== Arabidopsis thaliana SF1, Splicing factor-like protein 1 ==

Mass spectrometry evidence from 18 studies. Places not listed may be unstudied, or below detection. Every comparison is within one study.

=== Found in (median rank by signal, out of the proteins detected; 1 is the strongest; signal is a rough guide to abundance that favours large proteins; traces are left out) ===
  shoot	#2000 of 5200 (2 studies, 980 to 3000)
  whole plant	#3200 of 10000 (1 study)
  leaf	#2200 of 3700 (2 studies, 2100 to 2400)
  seedling	#3300 of 5800 (5 studies, 2300 to 3800)
  root	#4400 of 7800 (2 studies, 3600 to 5200)

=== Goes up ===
  Arabidopsis thaliana suspension cell cultures; phosphate vs phosphate-starved: 2.5x (n=4)
  Arabidopsis thaliana suspension cell cultures; phosphate vs phosphite: 1.7x (n=4)

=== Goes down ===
  Arabidopsis thaliana Col-0 plants; nitrogen starvation vs control with nitrogen: 3.3x (n=4)
  Arabidopsis thaliana plants; nitrogen starvation vs control with nitrogen, in atg5 knockout: 3.2x (n=4)
  Arabidopsis thaliana plants; nitrogen starvation vs control with nitrogen, in atg7 knockout: 4.3x (n=4)
  Arabidopsis thaliana plants; nitrogen starvation vs control with nitrogen, in atg8 nine-gene mutant: 3.6x (n=4)

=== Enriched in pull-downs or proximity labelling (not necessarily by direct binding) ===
  streptavidin pull-downs from 5-day-old Arabidopsis thaliana seedlings; nuclear TurboID-YFP-NLS vs wild type, both with 50 µM biotin for 3 h: quantified only in nuclear TbID 3 h (n=3)
  streptavidin pull-downs from biotin-treated 7-day-old Arabidopsis thaliana seedlings; GBPL3-TurboID-3HA pull-down vs wild-type control pull-down: quantified only in GBPL3 bait (n=2)
  streptavidin pull-downs from 10-day-old Arabidopsis thaliana seedlings; ACINUS-TurboID vs TurboID-YFP control: 5.4x (n=3)
  streptavidin pull-downs from 10-day-old Arabidopsis thaliana seedlings; ACINUSΔRSB-TurboID vs TurboID-YFP control: 3.4x (n=3)
  streptavidin pull-downs from 10-day-old Arabidopsis thaliana seedlings; PININ-TurboID vs TurboID-YFP control: 11x (n=3)
  streptavidin pull-downs from 10-day-old Arabidopsis thaliana seedlings; SR45-TurboID vs TurboID-YFP control: 5.3x (n=3)
  streptavidin pull-downs from one-week-old Arabidopsis thaliana seedlings; CRWN3-TurboID pull-down vs wild-type control: quantified only in CRWN3 bait (n=3)
  streptavidin pull-downs from biotin-treated Arabidopsis thaliana seedlings expressing TurboID fusions; RSB-TurboID pull-down vs YFP-TurboID control: 2.9x (n=3)